**pgam5, Serine/threonine-protein phosphatase PGAM5, mitochondrial, Danio rerio**

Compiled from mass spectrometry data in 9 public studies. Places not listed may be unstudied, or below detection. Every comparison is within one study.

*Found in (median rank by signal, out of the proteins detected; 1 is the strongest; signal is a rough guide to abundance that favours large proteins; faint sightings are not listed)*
- sperm: #440 of 4700 (1 study)
- brain: #220 of 800 (1 study)
- larval trunk: #600 of 5700 (1 study)
- embryo: #670 of 5700 (2 studies, 360 to 980)
- retina: #540 of 1300 (1 study)
- atrium: #1600 of 5300 (1 study)
- ventricle: #1600 of 5000 (1 study)
- PAC2 cells: #2500 of 6400 (1 study)
- larva: #2600 of 6000 (1 study)